## FUS, FUS RNA binding protein in Felis catus

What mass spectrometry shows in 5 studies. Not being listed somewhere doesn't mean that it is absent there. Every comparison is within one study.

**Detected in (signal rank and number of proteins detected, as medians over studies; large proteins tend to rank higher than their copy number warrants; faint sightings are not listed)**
- blood serum — no. 360 of 1600 (1 study)
- oocytes — no. 690 of 3200 (1 study)
- brain — no. 500 of 1300 (1 study)
- skeletal muscle — no. 730 of 2100 (1 study)
- connective tissue — no. 710 of 1800 (1 study)
- renal medulla — no. 1000 of 2400 (1 study)
- renal cortex — no. 1200 of 2600 (1 study)